== Electrogenic sodium bicarbonate cotransporter 4 (SLC4A5), Homo sapiens ==

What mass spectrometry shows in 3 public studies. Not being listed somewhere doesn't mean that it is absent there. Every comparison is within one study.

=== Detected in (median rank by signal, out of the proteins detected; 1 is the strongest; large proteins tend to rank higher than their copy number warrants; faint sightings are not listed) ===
* cultured adipocytes	#340 of 6000 (1 study)
* subcutaneous adipose tissue	#1500 of 3900 (1 study)

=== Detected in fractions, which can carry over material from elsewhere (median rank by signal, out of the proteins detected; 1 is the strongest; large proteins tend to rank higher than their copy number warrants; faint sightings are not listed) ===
* retinal pigment epithelium, mitochondria-enriched fraction	#230 of 4100 (1 study)